# PA14_05820, Putative acyl-CoA transferase in Pseudomonas aeruginosa [A0A0H2ZK81]

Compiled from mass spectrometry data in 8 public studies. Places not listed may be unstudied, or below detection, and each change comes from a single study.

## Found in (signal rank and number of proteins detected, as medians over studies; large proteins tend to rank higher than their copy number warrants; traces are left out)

  pellicle biofilm  rank 200 of 1800 (1 study)
  cultured cells  rank 1100 of 2600 (7 studies, 470 to 1700)

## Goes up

  10 h vs 1 h of growth [Pseudomonas aeruginosa PA14 liquid cultures]: 1.8-fold (n=4)

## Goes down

  nutrient-replete growth vs 48 h nitrogen starvation [Pseudomonas aeruginosa UCBPP-PA14 cells in MOPS minimal medium]: 3.9-fold (n=4)
  3 h vs 1 h of growth [Pseudomonas aeruginosa PA14 liquid cultures]: 1.7-fold (n=4)